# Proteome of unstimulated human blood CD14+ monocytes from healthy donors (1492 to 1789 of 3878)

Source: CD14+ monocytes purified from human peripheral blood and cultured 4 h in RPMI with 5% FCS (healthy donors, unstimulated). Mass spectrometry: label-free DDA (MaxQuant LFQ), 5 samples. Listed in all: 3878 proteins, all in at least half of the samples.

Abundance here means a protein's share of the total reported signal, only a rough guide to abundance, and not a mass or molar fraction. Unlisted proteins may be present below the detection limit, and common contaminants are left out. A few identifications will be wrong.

MCM4 (DNA replication licensing factor MCM4) [P33991]: 37 ppm; SPCS2 (Signal peptidase complex subunit 2) [Q15005]: 37 ppm; ERLIN1 (Erlin-1) [O75477]: 36 ppm; SYMPK (Symplekin) [Q92797]: 36 ppm; POR (NADPH--cytochrome P450 reductase) [P16435]: 36 ppm; TRIP12 (E3 ubiquitin-protein ligase TRIP12) [Q14669]: 36 ppm; BST1 (ADP-ribosyl cyclase/cyclic ADP-ribose hydrolase 2) [Q10588]: 36 ppm; FGD2 (FYVE, RhoGEF and PH domain-containing protein 2) [Q7Z6J4]: 36 ppm.
PDXDC1 (Pyridoxal-dependent decarboxylase domain-containing protein 1) [Q6P996]: 36 ppm; CPSF7 (Cleavage and polyadenylation specificity factor subunit 7) [Q8N684]: 36 ppm; RAB31 (Ras-related protein Rab-31) [Q13636]: 36 ppm; ABHD14B (Putative protein-lysine deacylase ABHD14B) [Q96IU4]: 36 ppm; PFDN1 (Prefoldin subunit 1) [O60925]: 36 ppm; PRTN3 (Myeloblastin) [P24158]: 36 ppm; RPA2 (Replication protein A 32 kDa subunit) [P15927]: 35 ppm; LPP (Lipoma-preferred partner) [Q93052]: 35 ppm.
BRK1 (Protein BRICK1) [Q8WUW1]: 35 ppm; G3BP2 (Ras GTPase-activating protein-binding protein 2) [Q9UN86]: 35 ppm; GAK (Cyclin-G-associated kinase) [O14976]: 35 ppm; GNA13 (Guanine nucleotide-binding protein subunit alpha-13) [Q14344]: 35 ppm; BAZ1B (Tyrosine-protein kinase BAZ1B) [Q9UIG0]: 35 ppm; POLR2B (DNA-directed RNA polymerase II subunit RPB2) [P30876]: 35 ppm; CAVIN2 (Caveolae-associated protein 2) [O95810]: 35 ppm; NAA10 (N-alpha-acetyltransferase 10) [P41227]: 35 ppm.
DPF2 (Zinc finger protein ubi-d4) [Q92785]: 35 ppm; JPT2 (Jupiter microtubule associated homolog 2) [Q9H910]: 35 ppm; CNOT1 (CCR4-NOT transcription complex subunit 1) [A5YKK6]: 35 ppm; UBA6 (Ubiquitin-like modifier-activating enzyme 6) [A0AVT1]: 35 ppm; STOM (Stomatin) [P27105]: 35 ppm; SIPA1 (Signal-induced proliferation-associated protein 1) [Q96FS4]: 35 ppm; EPN1 (Epsin-1) [Q9Y6I3]: 35 ppm; PYGB (Glycogen phosphorylase, brain form) [P11216]: 35 ppm.
PTPN11 (Tyrosine-protein phosphatase non-receptor type 11) [Q06124]: 34 ppm; SF3B4 (Splicing factor 3B subunit 4) [Q15427]: 34 ppm; MAP7D1 (MAP7 domain-containing protein 1) [Q3KQU3]: 34 ppm; TAPBP (Tapasin) [O15533]: 34 ppm; ARL8B (ADP-ribosylation factor-like protein 8B) [Q9NVJ2]: 34 ppm; BCL2L13 (Bcl-2-like protein 13) [Q9BXK5]: 34 ppm; Ube2i (SUMO-conjugating enzyme UBC9) [P63280]: 34 ppm; TNFAIP2 (Tumor necrosis factor alpha-induced protein 2) [Q03169]: 34 ppm.
MCAT (Malonyl-CoA-acyl carrier protein transacylase, mitochondrial) [Q8IVS2]: 34 ppm; RNASEH2B (Ribonuclease H2 subunit B) [Q5TBB1]: 34 ppm; NUP93 (Nuclear pore complex protein Nup93) [Q8N1F7]: 34 ppm; NUFIP2 (FMR1-interacting protein NUFIP2) [Q7Z417]: 34 ppm; S100P (Protein S100-P) [P25815]: 34 ppm; ZC3H18 (Zinc finger CCCH domain-containing protein 18) [Q86VM9]: 34 ppm; CSTF2 (Cleavage stimulation factor subunit 2) [P33240]: 34 ppm; LRPAP1 (Alpha-2-macroglobulin receptor-associated protein) [P30533]: 34 ppm.
BRD4 (Bromodomain-containing protein 4) [O60885]: 34 ppm; COPG2 (Coatomer subunit gamma-2) [Q9UBF2]: 33 ppm; HSP90AB2P (Putative heat shock protein HSP 90-beta 2) [Q58FF8]: 33 ppm; RNASEH2C (Ribonuclease H2 subunit C) [Q8TDP1]: 33 ppm; FKBP2 (Peptidyl-prolyl cis-trans isomerase FKBP2) [P26885]: 33 ppm; CD36 (Platelet glycoprotein 4) [P16671]: 33 ppm; GOLGA3 (Golgin subfamily A member 3) [Q08378]: 33 ppm; SSR1 (Translocon-associated protein subunit alpha) [P43307]: 33 ppm.
IGBP1 (Immunoglobulin-binding protein 1) [P78318]: 33 ppm; TBC1D2 (TBC1 domain family member 2A) [Q9BYX2]: 33 ppm; SELPLG (P-selectin glycoprotein ligand 1) [Q14242]: 33 ppm; BROX (BRO1 domain-containing protein BROX) [Q5VW32]: 33 ppm; IPO5 (Importin-5) [O00410]: 33 ppm; RSU1 (Ras suppressor protein 1) [Q15404]: 33 ppm; CD300A (CMRF35-like molecule 8) [Q9UGN4]: 33 ppm; RO60 (RNA-binding protein RO60) [P10155]: 33 ppm.
WTAP (Pre-mRNA-splicing regulator WTAP) [Q15007]: 33 ppm; TERF2IP (Telomeric repeat-binding factor 2-interacting protein 1) [Q9NYB0]: 33 ppm; SNTB1 (Beta-1-syntrophin) [Q13884]: 33 ppm; NUTF2 (Nuclear transport factor 2) [P61970]: 33 ppm; NIPSNAP2 (Protein NipSnap homolog 2) [O75323]: 33 ppm; AFTPH (Aftiphilin) [Q6ULP2]: 33 ppm; ADPGK (ADP-dependent glucokinase) [Q9BRR6]: 32 ppm; NUDCD2 (NudC domain-containing protein 2) [Q8WVJ2]: 32 ppm.
CKAP5 (Cytoskeleton-associated protein 5) [Q14008]: 32 ppm; MCMBP (Mini-chromosome maintenance complex-binding protein) [Q9BTE3]: 32 ppm; AK3 (GTP:AMP phosphotransferase AK3, mitochondrial) [Q9UIJ7]: 32 ppm; COMMD9 (COMM domain-containing protein 9) [Q9P000]: 32 ppm; NDUFB1 (NADH dehydrogenase [ubiquinone] 1 beta subcomplex subunit 1) [O75438]: 32 ppm; GLO1 (Lactoylglutathione lyase) [Q04760]: 32 ppm; GPX4 (Phospholipid hydroperoxide glutathione peroxidase GPX4) [P36969]: 32 ppm; ERAP1 (Endoplasmic reticulum aminopeptidase 1) [Q9NZ08]: 32 ppm.
RSL1D1 (Ribosomal L1 domain-containing protein 1) [O76021]: 32 ppm; AZU1 (Azurocidin) [P20160]: 32 ppm; AP1S2 (AP-1 complex subunit sigma-2) [P56377]: 32 ppm, detected in 4 of 5; LSM4 (U6 snRNA-associated Sm-like protein LSm4) [Q3ZBK6]: 32 ppm; RPS15A (Small ribosomal subunit protein uS8) [Q76I82]: 32 ppm; GFUS (GDP-L-fucose synthase) [Q13630]: 32 ppm; GRPEL1 (GrpE protein homolog 1, mitochondrial) [Q9HAV7]: 32 ppm; DCK (Deoxycytidine kinase) [P27707]: 32 ppm.
PTPN1 (Tyrosine-protein phosphatase non-receptor type 1) [P18031]: 31 ppm; ADISSP (Adipose-secreted signaling protein) [Q9GZN8]: 31 ppm; GPKOW (G-patch domain and KOW motifs-containing protein) [Q92917]: 31 ppm; DIDO1 (Death-inducer obliterator 1) [Q9BTC0]: 31 ppm; METAP2 (Methionine aminopeptidase 2) [P50579]: 31 ppm; DOCK11 (Dedicator of cytokinesis protein 11) [Q5JSL3]: 31 ppm; TACC1 (Transforming acidic coiled-coil-containing protein 1) [O75410]: 31 ppm; CPOX (Oxygen-dependent coproporphyrinogen-III oxidase, mitochondrial) [P36551]: 31 ppm.
UCHL3 (Ubiquitin carboxyl-terminal hydrolase isozyme L3) [P15374]: 31 ppm; HTATSF1 (17S U2 SnRNP complex component HTATSF1) [O43719]: 31 ppm; NUBP2 (Cytosolic Fe-S cluster assembly factor NUBP2) [Q9Y5Y2]: 31 ppm; SPTLC1 (Serine palmitoyltransferase 1) [O15269]: 31 ppm; SH3GL1 (Endophilin-A2) [Q99961]: 31 ppm; SAMSN1 (SAM domain-containing protein SAMSN-1) [Q9NSI8]: 31 ppm; RBM22 (Pre-mRNA-splicing factor RBM22) [Q9NW64]: 31 ppm; CD2AP (CD2-associated protein) [Q9Y5K6]: 31 ppm.
TRIM21 (E3 ubiquitin-protein ligase TRIM21) [P19474]: 31 ppm; ITPA (Inosine triphosphate pyrophosphatase) [Q9BY32]: 31 ppm; DCTN3 (Dynactin subunit 3) [O75935]: 31 ppm; BOD1L1 (Biorientation of chromosomes in cell division protein 1-like 1) [Q8NFC6]: 31 ppm; CTNNBL1 (Beta-catenin-like protein 1) [Q8WYA6]: 31 ppm; CHMP1B (Charged multivesicular body protein 1b) [Q7LBR1]: 31 ppm; HK2 (Hexokinase-2) [P52789]: 30 ppm; FARSB (Phenylalanine--tRNA ligase beta subunit) [Q9NSD9]: 30 ppm.
HSPB1 (Heat shock protein beta-1) [P04792]: 30 ppm; SEC62 (Translocation protein SEC62) [Q99442]: 30 ppm; SNRPF (Small nuclear ribonucleoprotein F) [P62306]: 30 ppm; SEC23A (Protein transport protein Sec23A) [Q15436]: 30 ppm; PURA (Transcriptional activator protein Pur-alpha) [Q00577]: 30 ppm; LEMD2 (LEM domain-containing protein 2) [Q8NC56]: 30 ppm; MRPL12 (Large ribosomal subunit protein bL12m) [P52815]: 30 ppm; TRRAP (Transformation/transcription domain-associated protein) [Q9Y4A5]: 30 ppm.
SELENOH (Selenoprotein H) [Q8IZQ5]: 30 ppm; ZC3H15 (Zinc finger CCCH domain-containing protein 15) [Q8WU90]: 30 ppm; WBP11 (WW domain-binding protein 11) [Q9Y2W2]: 30 ppm; HSP90AA4P (Putative heat shock protein HSP 90-alpha A4) [Q58FG1]: 30 ppm; MBD2 (Methyl-CpG-binding domain protein 2) [Q9UBB5]: 30 ppm; KIF13B (Kinesin-like protein KIF13B) [Q9NQT8]: 30 ppm; SSRP1 (FACT complex subunit SSRP1) [Q08945]: 30 ppm; MAX (Protein max) [P61244]: 30 ppm.
SARS2 (Serine--tRNA ligase, mitochondrial) [Q9NP81]: 30 ppm; CDC42SE2 (CDC42 small effector protein 2) [Q9NRR3]: 30 ppm; NDUFB8 (NADH dehydrogenase [ubiquinone] 1 beta subcomplex subunit 8, mitochondrial) [O95169]: 30 ppm; DCXR (L-xylulose reductase) [Q7Z4W1]: 30 ppm; PRPF4 (U4/U6 small nuclear ribonucleoprotein Prp4) [O43172]: 30 ppm; FCGR2A (Low affinity immunoglobulin gamma Fc region receptor II-a) [P12318]: 29 ppm; NELFE (Negative elongation factor E) [P18615]: 29 ppm; SDF2L1 (Stromal cell-derived factor 2-like protein 1) [Q9HCN8]: 29 ppm.
BORCS7 (BLOC-1-related complex subunit 7) [Q96B45]: 29 ppm; SACM1L (Phosphatidylinositol-3-phosphatase SAC1) [Q9NTJ5]: 29 ppm; ADA (Adenosine deaminase) [P00813]: 29 ppm; GTF2I (General transcription factor II-I) [P78347]: 29 ppm; MRE11 (Double-strand break repair protein MRE11) [P49959]: 29 ppm; PNPO (Pyridoxine-5'-phosphate oxidase) [Q9NVS9]: 29 ppm; CD48 (CD48 antigen) [P09326]: 29 ppm; UQCRH (Cytochrome b-c1 complex subunit 6, mitochondrial) [P07919]: 29 ppm.
UBE2K (Ubiquitin-conjugating enzyme E2 K) [P61086]: 29 ppm; PPID (Peptidyl-prolyl cis-trans isomerase D) [Q08752]: 29 ppm; EIF4EBP1 (Eukaryotic translation initiation factor 4E-binding protein 1) [Q13541]: 29 ppm; EPB41 (Protein 4.1) [P11171]: 29 ppm; HS1BP3 (HCLS1-binding protein 3) [Q53T59]: 29 ppm; RASSF2 (Ras association domain-containing protein 2) [P50749]: 29 ppm; MCM7 (DNA replication licensing factor MCM7) [P33993]: 29 ppm; ANKFY1 (Rabankyrin-5) [Q9P2R3]: 29 ppm.
HDAC2 (Histone deacetylase 2) [Q92769]: 29 ppm; WDR37 (WD repeat-containing protein 37) [Q9Y2I8]: 29 ppm; SF3B6 (Splicing factor 3B subunit 6) [Q9Y3B4]: 28 ppm; PAFAH1B3 (Platelet-activating factor acetylhydrolase IB subunit alpha1) [Q15102]: 28 ppm; ACTR1B (Beta-centractin) [P42025]: 28 ppm; SUCLA2 (Succinate--CoA ligase [ADP-forming] subunit beta, mitochondrial) [Q9P2R7]: 28 ppm; WASH3P/WASH2P/WASHC1 (Putative WAS protein family homolog 3) [C4AMC7]: 28 ppm; GFM1 (Elongation factor G, mitochondrial) [Q96RP9]: 28 ppm.
DERA (Deoxyribose-phosphate aldolase) [Q9Y315]: 28 ppm; CLPP (ATP-dependent Clp protease proteolytic subunit, mitochondrial) [Q16740]: 28 ppm; BABAM1 (BRISC and BRCA1-A complex member 1) [Q9NWV8]: 28 ppm; AAK1 (Uncharacterized protein FLJ45252) [Q6ZSR9]: 28 ppm; UQCRQ (Cytochrome b-c1 complex subunit 8) [O14949]: 28 ppm; BTK (Tyrosine-protein kinase BTK) [Q06187]: 28 ppm; TNFAIP8 (Tumor necrosis factor alpha-induced protein 8) [O95379]: 28 ppm; EXOC7 (Exocyst complex component 7) [Q9UPT5]: 28 ppm.
AP3S1 (AP-3 complex subunit sigma-1) [Q92572]: 28 ppm; MCM3 (DNA replication licensing factor MCM3) [P25205]: 28 ppm; CROCC (Rootletin) [Q5TZA2]: 28 ppm, detected in 4 of 5; CCDC6 (Coiled-coil domain-containing protein 6) [Q16204]: 28 ppm; DCPS (m7GpppX diphosphatase) [Q96C86]: 28 ppm; HADH (Hydroxyacyl-coenzyme A dehydrogenase, mitochondrial) [Q16836]: 28 ppm; MSRA (Mitochondrial peptide methionine sulfoxide reductase) [Q9UJ68]: 28 ppm; SAR1A (Small COPII coat GTPase SAR1A) [Q9NR31]: 28 ppm.
VRK1 (Serine/threonine-protein kinase VRK1) [Q99986]: 28 ppm; PTPRE (Receptor-type tyrosine-protein phosphatase epsilon) [P23469]: 28 ppm; SRGN (Serglycin) [P10124]: 28 ppm; ADRM1 (Proteasomal ubiquitin receptor ADRM1) [Q16186]: 28 ppm; ACSL4 (Long-chain-fatty-acid--CoA ligase 4) [O60488]: 28 ppm; TSNAX (Translin-associated protein X) [Q99598]: 28 ppm; DNAJC3 (DnaJ homolog subfamily C member 3) [Q13217]: 28 ppm; GLYR1 (Cytokine-like nuclear factor N-PAC) [Q49A26]: 28 ppm.
STAT5A (Signal transducer and activator of transcription 5A) [P42229]: 28 ppm; ABRAXAS2 (BRISC complex subunit Abraxas 2) [Q15018]: 27 ppm; AHCTF1 (Protein ELYS) [Q8WYP5]: 27 ppm; BUB3 (Mitotic checkpoint protein BUB3) [O43684]: 27 ppm; OXR1 (Oxidation resistance protein 1) [Q8N573]: 27 ppm; RTN3 (Reticulon-3) [O95197]: 27 ppm; HGS (Hepatocyte growth factor-regulated tyrosine kinase substrate) [O14964]: 27 ppm; SLC25A11 (Mitochondrial 2-oxoglutarate/malate carrier protein) [Q02978]: 27 ppm.
PAF1 (RNA polymerase II-associated factor 1 homolog) [Q8N7H5]: 27 ppm; PGRMC1 (Membrane-associated progesterone receptor component 1) [O00264]: 27 ppm; GNG2 (Guanine nucleotide-binding protein G(I)/G(S)/G(O) subunit gamma-2) [P59768]: 27 ppm; SP3 (Transcription factor Sp3) [Q02447]: 27 ppm; SLC12A9 (Solute carrier family 12 member 9) [Q9BXP2]: 27 ppm; RABL6 (Rab-like protein 6) [Q3YEC7]: 27 ppm; SMS (Spermine synthase) [P52788]: 27 ppm; ASRGL1 (Isoaspartyl peptidase/L-asparaginase) [Q7L266]: 27 ppm.
HEXA (Beta-hexosaminidase subunit alpha) [P06865]: 27 ppm; PRPF3 (U4/U6 small nuclear ribonucleoprotein Prp3) [O43395]: 27 ppm; POLE3 (DNA polymerase epsilon subunit 3) [Q9NRF9]: 27 ppm; METAP1 (Methionine aminopeptidase 1) [P53582]: 27 ppm; GRK6 (G protein-coupled receptor kinase 6) [P43250]: 27 ppm; RAB5B (Ras-related protein Rab-5B) [P61020]: 27 ppm; GLB1 (Beta-galactosidase) [P16278]: 27 ppm; PTBP3 (Polypyrimidine tract-binding protein 3) [O95758]: 27 ppm.
CTCF (Transcriptional repressor CTCF) [P49711]: 27 ppm; VCPIP1 (Deubiquitinating protein VCPIP1) [Q96JH7]: 27 ppm; ACBD3 (Golgi resident protein GCP60) [Q9H3P7]: 27 ppm; MCCC2 (Methylcrotonoyl-CoA carboxylase beta chain, mitochondrial) [Q9HCC0]: 27 ppm; GGH (Gamma-glutamyl hydrolase) [Q92820]: 27 ppm; GCLC (Glutamate--cysteine ligase catalytic subunit) [P48506]: 27 ppm; ATXN3 (Ataxin-3) [P54252]: 26 ppm; CIAO2B (Cytosolic iron-sulfur assembly component 2B) [Q9Y3D0]: 26 ppm.
HDHD5 (Haloacid dehalogenase-like hydrolase domain-containing 5) [Q9BXW7]: 26 ppm; SPN (Leukosialin) [P16150]: 26 ppm; MTAP (S-methyl-5'-thioadenosine phosphorylase) [Q13126]: 26 ppm; TRPA1 (Transient receptor potential cation channel subfamily A member 1) [O75762]: 26 ppm; COPS2 (COP9 signalosome complex subunit 2) [P61201]: 26 ppm; DTYMK (Thymidylate kinase) [P23919]: 26 ppm; LIMD1 (LIM domain-containing protein 1) [Q9UGP4]: 26 ppm; Snrpb (Small nuclear ribonucleoprotein-associated protein B) [P27048]: 26 ppm.
UFL1 (E3 UFM1-protein ligase 1) [O94874]: 26 ppm; WASHC2A (WASH complex subunit 2A) [Q641Q2]: 26 ppm; REL (Proto-oncogene c-Rel) [Q04864]: 26 ppm; ARHGAP27 (Rho GTPase-activating protein 27) [Q6ZUM4]: 26 ppm; SEC24C (Protein transport protein Sec24C) [P53992]: 26 ppm; KIAA0513 (Uncharacterized protein KIAA0513) [O60268]: 26 ppm; IFI30 (Gamma-interferon-inducible lysosomal thiol reductase) [P13284]: 26 ppm; PGP (Glycerol-3-phosphate phosphatase) [A6NDG6]: 26 ppm.
SH3GLB2 (Endophilin-B2) [Q9NR46]: 26 ppm; SELENOF (Selenoprotein F) [O60613]: 26 ppm; RBM15 (RNA-binding protein 15) [Q96T37]: 26 ppm; LSM8 (U6 snRNA-associated Sm-like protein LSm8) [O95777]: 26 ppm; IRAK3 (Interleukin-1 receptor-associated kinase 3) [Q9Y616]: 26 ppm; OTULIN (Ubiquitin thioesterase otulin) [Q96BN8]: 26 ppm; MTMR3 (Phosphatidylinositol-3,5-bisphosphate 3-phosphatase MTMR3) [Q13615]: 26 ppm; EPPK1 (Epiplakin) [P58107]: 26 ppm.
STAT6 (Signal transducer and activator of transcription 6) [P42226]: 26 ppm; TXN2 (Thioredoxin, mitochondrial) [Q99757]: 26 ppm; ACSS2 (Acetyl-coenzyme A synthetase, cytoplasmic) [Q9NR19]: 26 ppm; BCAS2 (Pre-mRNA-splicing factor SPF27) [O75934]: 26 ppm; POLR2C (DNA-directed RNA polymerase II subunit RPB3) [P19387]: 26 ppm; MEMO1 (Protein MEMO1) [Q9Y316]: 26 ppm; RAB5A (Ras-related protein Rab-5A) [P20339]: 26 ppm; PSMD14 (26S proteasome non-ATPase regulatory subunit 14) [O00487]: 26 ppm.
NQO2 (Ribosyldihydronicotinamide dehydrogenase [quinone]) [P16083]: 26 ppm; MAPK3 (Mitogen-activated protein kinase 3) [P27361]: 26 ppm; PTTG1IP (Pituitary tumor-transforming gene 1 protein-interacting protein) [P53801]: 26 ppm; C11orf54 (Ester hydrolase C11orf54) [Q9H0W9]: 26 ppm; NME1 (Nucleoside diphosphate kinase A) [P15531]: 26 ppm; DPY30 (Protein dpy-30 homolog) [Q9C005]: 25 ppm, detected in 4 of 5; LUC7L3 (Luc7-like protein 3) [O95232]: 25 ppm; ALDH3B1 (Aldehyde dehydrogenase family 3 member B1) [P43353]: 25 ppm.
VTI1B (Vesicle transport through interaction with t-SNAREs homolog 1B) [Q9UEU0]: 25 ppm; PPP6C (Serine/threonine-protein phosphatase 6 catalytic subunit) [O00743]: 25 ppm; PLXNB2 (Plexin-B2) [O15031]: 25 ppm; CYB5B (Cytochrome b5 type B) [O43169]: 25 ppm; DCN (Decorin) [P07585]: 25 ppm; SLC4A1AP (Kanadaptin) [Q9BWU0]: 25 ppm; RANBP3 (Ran-binding protein 3) [Q9H6Z4]: 25 ppm; IKZF1 (DNA-binding protein Ikaros) [Q13422]: 25 ppm.
CWC15 (Spliceosome-associated protein CWC15 homolog) [Q9P013]: 25 ppm; SMC4 (Structural maintenance of chromosomes protein 4) [Q9NTJ3]: 25 ppm; SUMF2 (Inactive C-alpha-formylglycine-generating enzyme 2) [Q8NBJ7]: 25 ppm; CLASP2 (CLIP-associating protein 2) [O75122]: 25 ppm; RNF20 (E3 ubiquitin-protein ligase BRE1A) [Q5VTR2]: 25 ppm; ALB (Albumin) [P02768]: 25 ppm, detected in 4 of 5; ALAD (Delta-aminolevulinic acid dehydratase) [P13716]: 25 ppm; CDKN2AIP (CDKN2A-interacting protein) [Q9NXV6]: 25 ppm.
CNP (2',3'-cyclic-nucleotide 3'-phosphodiesterase) [P09543]: 25 ppm; TACC3 (Transforming acidic coiled-coil-containing protein 3) [Q9Y6A5]: 25 ppm; NADK (NAD kinase) [O95544]: 25 ppm; SP100 (Nuclear autoantigen Sp-100) [P23497]: 25 ppm; CCDC9 (Coiled-coil domain-containing protein 9) [Q9Y3X0]: 25 ppm; PLRG1 (Pleiotropic regulator 1) [O43660]: 25 ppm; CPVL (Probable serine carboxypeptidase CPVL) [Q9H3G5]: 25 ppm; ECPAS (Proteasome adapter and scaffold protein ECM29) [Q5VYK3]: 25 ppm.
GBP2 (Guanylate-binding protein 2) [P32456]: 25 ppm; THUMPD1 (THUMP domain-containing protein 1) [Q9NXG2]: 24 ppm; FGB (Fibrinogen beta chain) [P02675]: 24 ppm; RBP7 (Retinoid-binding protein 7) [Q96R05]: 24 ppm; KBTBD11 (Kelch repeat and BTB domain-containing protein 11) [O94819]: 24 ppm; NUP35 (Nucleoporin NUP35) [Q8NFH5]: 24 ppm; DYNLL1 (Dynein light chain 1, cytoplasmic) [P61285]: 24 ppm; RBM42 (RNA-binding protein 42) [Q9BTD8]: 24 ppm.
PSMD3 (26S proteasome non-ATPase regulatory subunit 3) [O43242]: 24 ppm; SPAG9 (C-Jun-amino-terminal kinase-interacting protein 4) [O60271]: 24 ppm; PHF5A (PHD finger-like domain-containing protein 5A) [Q7RTV0]: 24 ppm; BSG (Basigin) [P35613]: 24 ppm; DTX3L (E3 ubiquitin-protein ligase DTX3L) [Q8TDB6]: 24 ppm; RNASET2 (Ribonuclease T2) [O00584]: 24 ppm; ASPSCR1 (Tether containing UBX domain for GLUT4) [Q9BZE9]: 24 ppm; ITSN2 (Intersectin-2) [Q9NZM3]: 24 ppm.
MRPL11 (Large ribosomal subunit protein uL11m) [Q9Y3B7]: 24 ppm; MTMR14 (Phosphatidylinositol-3,5-bisphosphate 3-phosphatase MTMR14) [Q8NCE2]: 24 ppm.